Title: Homo sapiens WARS1 Tryptophan--tRNA ligase, cytoplasmic (entries 1 to 274 of 1371)

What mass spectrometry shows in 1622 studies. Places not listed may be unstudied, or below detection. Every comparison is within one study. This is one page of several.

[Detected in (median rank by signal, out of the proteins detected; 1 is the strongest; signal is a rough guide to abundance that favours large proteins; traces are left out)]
THP-1 cells (Homo sapiens with Mycobacterium marinum): no. 33 of 3100 (1 study)
monocyte-derived mature dendritic cells (Homo sapiens with Human alphaherpesvirus 2): no. 43 of 3900 (1 study)
H4 cells: no. 51 of 5100 (1 study)
monocyte-derived mature dendritic cells (Homo sapiens with Human alphaherpesvirus 1): no. 45 of 3900 (1 study)
macrophages: no. 44 of 3600 (2 studies, 37 to 52)
HCC1937 cells: no. 49 of 4100 (1 study)
intervertebral disc (Homo sapiens with Mycobacterium tuberculosis): no. 29 of 1400 (1 study)
mature monocyte-derived dendritic cells: no. 55 of 3800 (1 study)
cytotrophoblast progenitor cells: no. 50 of 2900 (1 study)
monocyte-derived mature dendritic cells: no. 62 of 3900 (1 study)
HFF-1 cells (Homo sapiens with Human betaherpesvirus 5): no. 76 of 5100 (1 study)
mature monocyte-derived dendritic cells (Homo sapiens with human herpesvirus 2): no. 67 of 3800 (1 study)
circulating osteoprogenitor cells: no. 58 of 2900 (1 study)
UPMD2 cells: no. 62 of 3200 (1 study)
cancer-associated fibroblasts: no. 96 of 6700 (2 studies, 71 to 120)
activated CD4+ T cells: no. 80 of 3400 (1 study)
WM-266-4 cells: no. 68 of 2500 (1 study)
dermal lymphatic endothelial cells: no. 96 of 4600 (1 study)
choroid plexus organoids: no. 110 of 6300 (1 study)
monocyte-derived macrophages: no. 85 of 3400 (11 studies, middle half 42 to 120)
NCI-H929 cells: no. 140 of 8500 (1 study)
endothelial colony forming cells: no. 140 of 8300 (1 study)
SW1990 cells: no. 130 of 7000 (1 study)
BT12 cells: no. 80 of 2400 (1 study)
mature monocyte-derived dendritic cells (Homo sapiens with human herpesvirus 1): no. 100 of 3800 (1 study)
head and neck squamous cell carcinoma tumor: no. 170 of 9200 (1 study)
naive pluripotent stem cells: no. 120 of 4300 (1 study)
UPMM2 cells: no. 98 of 3000 (1 study)
placental villi (Homo sapiens with Zika virus): no. 110 of 3200 (1 study)
retinal pigment epithelium: no. 160 of 7100 (1 study)
placental villi: no. 110 of 3200 (1 study)
SET-2 cells: no. 160 of 5900 (1 study)
RC-K8 cells: no. 180 of 7800 (1 study)
pancreatic cancer cell lines: no. 120 of 3500 (1 study)
olfactory neuroepithelial cells: no. 110 of 2900 (1 study)
pleura: no. 160 of 5500 (1 study)
liver sinusoidal endothelial cells: no. 180 of 6800 (1 study)
induced regulatory T cells: no. 130 of 3500 (1 study)
blood outgrowth endothelial cells: no. 200 of 8300 (1 study)
upper respiratory tract swabs (Homo sapiens with Severe acute respiratory syndrome coronavirus 2): no. 78 of 1200 (1 study)
monocytes (Homo sapiens with Zika virus): no. 120 of 2800 (1 study)
lymphoma cell lines: no. 220 of 9100 (1 study)
liver endothelial cells: no. 220 of 8400 (1 study)
endothelial cells: no. 160 of 4300 (1 study)
internal thoracic artery endothelial cells: no. 130 of 3000 (1 study)
H4 neuroglioma cells: no. 140 of 3500 (1 study)
placenta barrier model: no. 210 of 7000 (1 study)
A2780 cells: no. 190 of 6100 (4 studies, 66 to 670)
oral squamous cell carcinoma: no. 170 of 4600 (1 study)
WM239A cells: no. 220 of 7200 (1 study)
MCF7-TR cells: no. 150 of 3100 (1 study)
trophectoderm-like cells: no. 250 of 8600 (1 study)
SeAx cells: no. 160 of 3500 (1 study)
H1688 cells: no. 130 of 2200 (1 study)
HLE-B3 cells: no. 180 of 4600 (1 study)
Ramos cells: no. 190 of 4500 (5 studies, 170 to 190)
hESC-derived organoids: no. 240 of 7200 (1 study)
intermediate monocytes: no. 180 of 4100 (1 study)
Ewing sarcoma cells: no. 240 of 7300 (1 study)
PSN1 cells: no. 270 of 8900 (1 study)
JeKo-1 cells: no. 220 of 5500 (1 study)
UPMM3 cells: no. 170 of 3200 (1 study)
bone marrow mesenchymal stromal cells: no. 200 of 4800 (2 studies, 150 to 260)
lung microvascular endothelial cells: no. 200 of 4600 (1 study)
lymphoblastoid cells: no. 180 of 3600 (2 studies, 120 to 240)
NCH82 cells: no. 150 of 2600 (1 study)
AMO-1 cells: no. 190 of 3900 (2 studies, 120 to 260)
medulla oblongata: no. 160 of 2900 (1 study)
low-grade serous ovarian carcinoma cell lines: no. 220 of 5500 (1 study)
ovarian clear cell carcinoma cells: no. 240 of 6100 (1 study)
2102Ep cells: no. 170 of 3200 (1 study)
epithelial cells: no. 160 of 2900 (1 study)
K562 cells: no. 230 of 5800 (23 studies, middle half 140 to 420)
ACH-3P cells: no. 160 of 2600 (1 study)
tumor interstitial fluid: no. 120 of 1400 (2 studies, 25 to 210)
skeletal muscle myotubes: no. 180 of 3400 (2 studies, 120 to 240)
HaCaT cells (Homo sapiens with Human alphaherpesvirus 1): no. 240 of 5800 (1 study)
DKFZ-BT40 cells: no. 240 of 5600 (1 study)
meibomian gland carcinoma cells: no. 200 of 3800 (1 study)
Hs 578T cells: no. 240 of 5600 (2 studies, 210 to 270)
differentiated neural progenitor cells: no. 250 of 5900 (1 study)
MIA PaCa-2 cells: no. 240 of 5100 (13 studies, middle half 99 to 310)
lung alveoli: no. 140 of 1700 (1 study)
pancreatic ductal adenocarcinoma cells: no. 130 of 1400 (1 study)
BxPC-3 cells: no. 190 of 3300 (3 studies, 190 to 380)
lung tumor: no. 230 of 4700 (5 studies, 130 to 530)
THP-1 cells (Homo sapiens with Semliki Forest virus): no. 240 of 4900 (1 study)
cardiac endothelial cells: no. 310 of 8400 (1 study)
CaOV3 cells: no. 240 of 5000 (1 study)
SW480 and SW620 cells: no. 210 of 3700 (1 study)
COR-L24 cells: no. 320 of 8500 (1 study)
iPSC-derived endothelial cells: no. 280 of 6700 (1 study)
cultured adipocytes: no. 280 of 6000 (1 study)
mesangial cells: no. 300 of 6800 (1 study)
trophectoderm stem cells: no. 200 of 3000 (1 study)
low-grade serous ovarian cancer cells: no. 210 of 3400 (1 study)
SCaBER cells: no. 270 of 5400 (1 study)
H460 cells: no. 250 of 4800 (2 studies, 120 to 380)
spleen: no. 210 of 3200 (1 study)
KGN cells: no. 240 of 4100 (3 studies, 95 to 530)
T cells: no. 230 of 3700 (7 studies, 120 to 1100)
limbal epithelial stem cells: no. 240 of 4100 (1 study)
hepatocyte-like cells: no. 220 of 3300 (1 study)
DKFZ-BT66 cells: no. 290 of 5700 (1 study)
melanoma: no. 330 of 7300 (3 studies, 310 to 520)
bone marrow mesenchymal progenitor cells: no. 230 of 3500 (1 study)
monocyte-derived dendritic cells: no. 180 of 2100 (1 study)
KM12L4a cells: no. 290 of 5600 (1 study)
coronary artery endothelial cells: no. 250 of 3900 (4 studies, 170 to 760)
HPAF-II cells: no. 210 of 2700 (3 studies, 180 to 600)
HMy2.C1R cells: no. 350 of 7700 (1 study)
DAOY cells: no. 310 of 5900 (2 studies, 250 to 370)
cervical squamous cell carcinoma cells: no. 320 of 6300 (1 study)
OPM-2 cells: no. 360 of 8100 (1 study)
A549 cells (Homo sapiens with Influenza A virus): no. 340 of 7100 (4 studies, 230 to 1700)
SUIT-2.028 cells: no. 170 of 1700 (1 study)
cardiac fibroblasts: no. 240 of 3200 (2 studies, 140 to 330)
kidney tubular epithelial cells: no. 410 of 9200 (1 study)
iPSC-derived macrophages: no. 290 of 4500 (4 studies, 210 to 860)
LP-1 cells: no. 390 of 8100 (1 study)
OMM2.5 cells: no. 250 of 3400 (1 study)
BT40 cells: no. 300 of 4600 (1 study)
92-1 cells: no. 240 of 2900 (1 study)
lung: no. 240 of 3100 (11 studies, middle half 190 to 480)
RD cells: no. 390 of 7700 (2 studies, 340 to 430)
dental pulp stem cells: no. 290 of 4400 (1 study)
mammary epithelial and breast cancer cell lines: no. 290 of 4300 (1 study)
C-28/I2 cells: no. 280 of 3800 (1 study)
LS180 cells: no. 470 of 11000 (1 study)
iPSC-derived myoblasts: no. 340 of 5700 (1 study)
MD55A3 cells: no. 400 of 7700 (1 study)
NCI-H660 cells: no. 450 of 9500 (1 study)
skin-derived mast cells: no. 290 of 4100 (1 study)
aortic endothelial cells: no. 360 of 6100 (2 studies, 200 to 530)
SQ20B cells: no. 260 of 3200 (1 study)
MDA-MB-415 cells: no. 300 of 4000 (1 study)
cholangiocytes: no. 400 of 7500 (1 study)
bone marrow stromal cells: no. 250 of 2800 (2 studies, 120 to 380)
bone marrow plasma cells: no. 330 of 4900 (2 studies, 240 to 420)
ovarian tumor: no. 410 of 7300 (3 studies, 330 to 460)
SK-HEP-1 cells: no. 290 of 3600 (1 study)
thyroid gland: no. 300 of 4000 (3 studies, 230 to 410)
CFPAC-1 cells: no. 220 of 2200 (2 studies, 210 to 240)
SK-MEL-28 cells: no. 400 of 7000 (2 studies, 180 to 620)
HCC827 cells: no. 330 of 4500 (2 studies, 270 to 380)
right ventricle myocardium: no. 250 of 2600 (1 study)
WPMY-1 cells: no. 270 of 3100 (1 study)
colorectal tumor: no. 310 of 4000 (5 studies, 170 to 660)
Hs68 cells: no. 170 of 1200 (1 study)
SK-MEL-239 cells: no. 340 of 4700 (1 study)
nasal secretions: no. 180 of 1400 (1 study)
decidua: no. 220 of 1900 (1 study)
A673 cells: no. 380 of 5900 (2 studies, 310 to 450)
MV4-11 cells: no. 400 of 6300 (6 studies, 120 to 800)
iPSC-derived neural stem cells (Homo sapiens with Dengue virus): no. 190 of 1500 (1 study)
iPSC-derived neural stem cells (Homo sapiens with Zika virus): no. 190 of 1500 (1 study)
myoblasts (Homo sapiens with Zika virus): no. 280 of 3300 (1 study)
fibroblasts (Homo sapiens with human cytomegalovirus): no. 400 of 6600 (1 study)
CD4+ CAR-T cells: no. 360 of 5100 (1 study)
monocytes: no. 270 of 2900 (4 studies, 120 to 500)
bronchial epithelial cells (Homo sapiens with Severe acute respiratory syndrome-related coronavirus): no. 370 of 5400 (1 study)
BT-549 cells: no. 390 of 5900 (4 studies, 120 to 740)
bronchial epithelial cells (Homo sapiens with Severe acute respiratory syndrome coronavirus 2): no. 380 of 5400 (1 study)
PNT1A cells: no. 370 of 5300 (1 study)
THP-1 macrophages: no. 290 of 3200 (11 studies, middle half 250 to 630)
GSC456 glioblastoma stem cells: no. 430 of 7000 (1 study)
SNU-475 cells: no. 160 of 1000 (1 study)
SiHa cells (Homo sapiens with Human papillomavirus type 16): no. 320 of 3900 (1 study)
Calu-3 cells (Homo sapiens with Severe acute respiratory syndrome coronavirus 2): no. 450 of 7400 (4 studies, 170 to 770)
OCI-AML3 cells: no. 340 of 4300 (3 studies, 170 to 490)
QBI-293 cells: no. 440 of 7000 (1 study)
OECM-1 cells: no. 430 of 6700 (1 study)
metastatic pancreatic ductal adenocarcinoma tumor: no. 440 of 7000 (1 study)
microglia: no. 450 of 7200 (1 study)
NB4 cells: no. 370 of 4900 (2 studies, 54 to 690)
intervertebral disc: no. 200 of 1400 (1 study)
A549 cells (Homo sapiens with Simian adenovirus Y25 with Severe acute respiratory syndrome coronavirus 2): no. 430 of 6400 (1 study)
lung endothelial cells: no. 500 of 8500 (1 study)
organotypic epidermis: no. 450 of 6700 (1 study)
MEG-01 cells: no. 470 of 7300 (2 studies, 420 to 520)
143B cells: no. 370 of 4500 (1 study)
HUVEC: no. 430 of 6000 (7 studies, 200 to 640)
A375 cells: no. 410 of 5500 (15 studies, middle half 300 to 640)
TEX cells: no. 460 of 6800 (1 study)
SW48 cells: no. 320 of 3400 (1 study)
acute myeloid leukemia cells: no. 360 of 4300 (1 study)
H1975 cells: no. 310 of 3000 (1 study)
kidney endothelial cells: no. 520 of 8500 (1 study)
melanoma tumor: no. 290 of 2700 (1 study)
N/TERT keratinocytes: no. 390 of 4700 (1 study)
NBL-S cells: no. 350 of 3900 (1 study)
cancer cell lines: no. 470 of 6900 (2 studies, 320 to 630)
RPMI-8226 cells: no. 400 of 4900 (3 studies, 340 to 890)
MKN cells: no. 270 of 2200 (1 study)
OCI-Ly1 cells: no. 510 of 7900 (1 study)
lentoid bodies: no. 530 of 8700 (1 study)
ChiPS4 cells: no. 360 of 3900 (1 study)
osteoblasts: no. 480 of 7100 (1 study)
MRC-5 cells (Homo sapiens with Simian adenovirus Y25 with Severe acute respiratory syndrome coronavirus 2): no. 440 of 5900 (1 study)
A549-ACE2 cells (Homo sapiens with Severe acute respiratory syndrome-related coronavirus): no. 440 of 5700 (1 study)
placenta: no. 230 of 1600 (3 studies, 120 to 570)
HK-2 cells (Homo sapiens with Severe acute respiratory syndrome coronavirus 2): no. 380 of 4300 (1 study)
sural nerve: no. 180 of 920 (1 study)
alveolar type 2 epithelial cells: no. 300 of 2600 (1 study)
HFFF-TERT fibroblasts: no. 490 of 6900 (2 studies, 360 to 620)
U1 cells (Homo sapiens with Human immunodeficiency virus 1): no. 470 of 6400 (1 study)
OSU-CLL cells: no. 170 of 840 (1 study)
C3A cells: no. 350 of 3400 (1 study)
RD cells (Homo sapiens with Enterovirus A71): no. 300 of 2600 (1 study)
MRC-5 cells: no. 350 of 3500 (3 studies, 270 to 440)
UT-7 cells: no. 450 of 5900 (1 study)
HFFF-TERT fibroblasts (Homo sapiens with human cytomegalovirus): no. 450 of 5800 (1 study)
brain endothelial cells: no. 550 of 8500 (1 study)
Hs 766T cells: no. 290 of 2400 (2 studies, 240 to 350)
hepatic stellate cells: no. 480 of 6400 (1 study)
vestibular schwannoma: no. 140 of 530 (1 study)
HFFF-TERT fibroblasts (Homo sapiens with Vaccinia virus): no. 510 of 6900 (2 studies, 340 to 670)
A375R cells: no. 460 of 5600 (1 study)
HFF-1 cells (Homo sapiens with Monkeypox virus): no. 340 of 3000 (1 study)
fibroblasts (Homo sapiens with Murine respirovirus): no. 530 of 7300 (1 study)
tumor: no. 490 of 6200 (1 study)
synovial fibroblasts: no. 350 of 3200 (2 studies, 200 to 500)
nasal epithelium ALI culture (Homo sapiens with Severe acute respiratory syndrome coronavirus 2): no. 410 of 4300 (1 study)
pericytes: no. 500 of 6500 (1 study)
NCI-H1975 cells: no. 460 of 5500 (2 studies, 160 to 770)
left atrium: no. 460 of 5300 (1 study)
OKF6/TERT1 cells: no. 410 of 4100 (1 study)
mesenchymal stem cells: no. 440 of 4800 (4 studies, 300 to 1500)
SGBS preadipocytes: no. 320 of 2600 (1 study)
HFF-1 cells: no. 440 of 4700 (4 studies, 290 to 550)
HEK293 Flp-In cells: no. 590 of 8400 (1 study)
RKO cells: no. 480 of 5600 (8 studies, middle half 410 to 530)
CD8+ T cell clones: no. 340 of 2800 (1 study)
A549 cells (Homo sapiens with Influenza B virus): no. 470 of 5300 (1 study)
myoblasts: no. 330 of 2700 (2 studies, 260 to 400)
ovarian carcinoma: no. 430 of 4400 (1 study)
Tig120 fibroblasts: no. 380 of 3500 (1 study)
A549-ACE2 cells (Homo sapiens with Severe acute respiratory syndrome coronavirus 2): no. 490 of 5700 (3 studies, 430 to 530)
AML blasts: no. 500 of 5800 (2 studies, 400 to 590)
SD-1 cells: no. 490 of 5700 (1 study)
giant cell tumor of bone cells: no. 550 of 7000 (1 study)
HPAC cells: no. 320 of 2400 (3 studies, 190 to 380)
SKOV3-IP1 cells: no. 520 of 6300 (1 study)
NCI-H838 cells: no. 370 of 3100 (1 study)
right atrium: no. 480 of 5200 (2 studies, 460 to 500)
pericytes (Homo sapiens with Severe acute respiratory syndrome coronavirus 2): no. 530 of 6500 (1 study)
iPSC-derived neural stem cells: no. 260 of 1500 (1 study)
foreskin fibroblasts: no. 360 of 3000 (3 studies, 110 to 460)
intrahepatic cholangiocarcinoma cell lines: no. 340 of 2700 (1 study)
WI-38 cells: no. 330 of 2500 (1 study)
left ventricle: no. 470 of 5000 (5 studies, 340 to 550)
ocular surface: no. 270 of 1600 (1 study)
SK-MEL-147 cells: no. 600 of 8000 (1 study)
DLD-1 cells: no. 410 of 3800 (9 studies, middle half 400 to 590)
CD34+ hematopoietic stem/progenitor cells: no. 560 of 7000 (1 study)
nasal mucosa: no. 330 of 2400 (2 studies, 310 to 350)
umbilical vein endothelial cells: no. 430 of 4100 (6 studies, 84 to 570)
MEL202 R625G-DEG cells: no. 600 of 7900 (1 study)
U-87 MG cells: no. 480 of 5200 (4 studies, 110 to 860)
OCI-AML2 cells: no. 490 of 5200 (2 studies, 350 to 630)
A549-ACE2 cells: no. 510 of 5700 (3 studies, 460 to 560)
lymph node: no. 310 of 2000 (1 study)
urothelial tumoroids: no. 420 of 3800 (1 study)
NCI-H2030 cells: no. 520 of 5600 (2 studies, 450 to 580)
aortic smooth muscle cells: no. 500 of 5300 (1 study)
MKL-1 cells (Homo sapiens with Merkel cell polyomavirus): no. 430 of 3900 (1 study)
pancreatic tumor: no. 490 of 5100 (4 studies, 350 to 630)
THP-1 cells: no. 460 of 4400 (19 studies, middle half 290 to 640)
PEER cells: no. 410 of 3400 (1 study)
SUIT-2 cells: no. 340 of 2300 (2 studies, 310 to 360)
bronchoalveolar lavage fluid: no. 300 of 1800 (5 studies, 240 to 400)
BLM cells: no. 620 of 7700 (1 study)
keratinocytes: no. 450 of 4100 (6 studies, 270 to 710)
HFFF-TERT fibroblasts (Homo sapiens with Human betaherpesvirus 5): no. 590 of 7000 (2 studies, 510 to 670)